# CTHT_0007430 (Heat shock protein 70-like protein), Chaetomium thermophilum

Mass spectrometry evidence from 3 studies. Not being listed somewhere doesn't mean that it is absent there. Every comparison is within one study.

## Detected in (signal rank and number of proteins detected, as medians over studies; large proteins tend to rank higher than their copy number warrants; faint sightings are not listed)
  mycelium	#4 of 3700 (1 study)
  cultured cells	#23 of 5000 (1 study)

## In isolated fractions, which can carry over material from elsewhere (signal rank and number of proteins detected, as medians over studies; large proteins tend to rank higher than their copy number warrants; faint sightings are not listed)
  cultured cells, high-molecular-weight SEC fractions	#2 of 3000 (1 study)